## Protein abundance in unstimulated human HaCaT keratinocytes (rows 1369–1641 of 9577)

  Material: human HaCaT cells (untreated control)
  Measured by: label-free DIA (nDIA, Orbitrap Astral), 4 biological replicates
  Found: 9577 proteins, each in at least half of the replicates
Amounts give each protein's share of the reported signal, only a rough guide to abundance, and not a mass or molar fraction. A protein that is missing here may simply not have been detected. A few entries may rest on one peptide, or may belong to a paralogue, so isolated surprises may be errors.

gene	amount (ppm)
TUBB2B	120
SPCS2	120
ENAH	120
LBR	120
BTF3L4	120
TIMM50	120
PEA15	120
RAB18	120
MRE11	120
MTREX	120
CNN3	120
VTA1	120
SUMF2	120
TMED7	120
STAT1	120
TUBB3	120
SEPTIN10	120
SOD2	120
HEATR1	120
CTPS1	120
LIN7A	120
PFAS	120
SERPINB2	120
ARPC1A	120
IFI16	120
DYNC1LI2	120
PFDN1	120
PIR	120
AP1M2	120
FERMT1	120
DERA	120
ALCAM	120
CCDC47	120
EIF4E	120
PSPC1	120
ACTR3B	120
FKBP2	120
GRHPR	120
MOGS	120
SNRNP40	120
CKAP5	120
PES1	120
RALB	120
GNA11	120
SEC22B	120
FAH	120
CPSF7	120
NIPSNAP1	120
FGFBP1	120
USP7	110
CUL4B	110
GFPT1	110
PPAT	110
PPIH	110
EXOSC9	110
PPP1R12A	110
GPRC5A	110
PFKM	110
BCCIP	110
NRDC	110
MYCBP	110
IL1RN	110
RHOG	110
IDH3B	110
RAB6A	110
SCFD1	110
STOML2	110
FAM162A	110
UGGT1	110
DCTN2	110
PI4KA	110
DDX46	110
SMC1A	110
ATP6V1G2	110
TAPBP	110
RAB3D	110
PPP1CC	110
FXR1	110
DDX47	110
NXN	110
NRAS	110
SNRPGP15	110
MRPL19	110
PELP1	110
SH3GLB2	110
UCHL3	110
ELP3	110
AHCYL1	110
PLCB3	110
PMVK	110
MRPS7	110
GYS1	110
EGFR	110
CRYBG1	110
CLDN4	110
CNOT1	110
PPT1	110
HNRNPUL1	110
RPRD1B	110
ACAD9	110
NOMO2	110
DDX18	110
EPPK1	110
ALDH1A2	110
MYG1	110
TOMM5	110
RPL36AL	110
NDUFA13	110
RFC2	110
GLTP	110
TM9SF3	110
FTSJ3	110
NNT	110
NDUFA2	110
CDC73	110
WASF2	110
SCGB1A1	110
PNPO	110
CLNS1A	110
TIPRL	110
WDR12	110
ARHGEF6	110
SLC29A1	110
CDK2	110
TBL1XR1	110
DCPS	110
MPST	110
TWF2	110
NDUFS8	110
EMC1	110
TMED2	110
ETHE1	110
TOR1AIP2	110
PUS1	110
BPNT1	110
REXO2	110
NT5C2	110
DDX19A	110
ARFIP1	110
RBM3	110
GSS	110
LIN7C	110
ADAR	110
NIP7	110
TJP1	110
NDUFA9	110
UBR4	100
CLTB	100
TSPO	100
MRPL24	100
ACBD3	100
SGPL1	100
MISP	100
PSAP	100
SNW1	100
RO60	100
FAM83H	100
ACIN1	100
DIABLO	100
NIPSNAP3A	100
SMNDC1	100
CHTOP	100
DIS3	100
FIS1	100
CSNK1A1	100
MRPL22	100
AK4	100
FUBP3	100
NDUFA10	100
KRR1	100
TPP2	100
RAD50	100
IDH2	100
CD2BP2	100
SLC25A10	100
METAP2	100
PRKACB	100
MGST2	100
KLC2	100
TST	100
ISYNA1	100
LANCL1	100
BOP1	100
SMC3	100
HPDL	100
NUP205	100
PTGR1	100
VAMP8	100
FAM133B	100
AP3D1	100
CRABP1	100
DAZAP1	100
FAF2	100
SGTA	100
RTF1	100
GAPVD1	100
COX6A1	100
POF1B	100
CPSF3	100
ARL6IP5	100
MRPL41	100
SAMM50	100
STK26	100
TRMT10C	100
MYDGF	100
PRPS1	100
SEPTIN8	100
COA6	100
AARSD1	100
CSDE1	100
SLC25A22	100
PMM2	100
ATP6V1E1	100
SCRN1	100
EMG1	100
S100P	99
ECI2	99
SF3B6	99
WDR5	99
NUP88	99
NSF	99
EPB41L1	99
AIP	99
MSH6	99
KIF2A	99
TPP1	99
SLC25A4	99
PPP1R14B	99
GORASP2	99
RDH11	99
YES1	99
UBE2O	98
HSDL2	98
TJP2	98
CRK	98
PGM1	98
CHORDC1	98
CLUH	98
CEPT1	98
EXOSC3	98
PACSIN2	98
SCAMP2	98
KRT10	98
POLDIP3	98
CNOT9	98
ESYT2	98
BRI3BP	98
COPS6	98
NUP155	98
DPYSL3	98
DBN1	97
KRT71	97
SAP30BP	97
TOM1L2	97
VAMP3	97
TCERG1	97
LETM1	97
PDLIM5	96
NUP214	96
PRKAR2B	96
DERL1	96
UBA3	96
STX7	96
MBNL1	96
LUC7L	96
RBM4B	96
NDUFV1	96
VASP	96
PTGES2	96
MCOLN3	96
PYM1	95
NAA50	95
TRIM16	95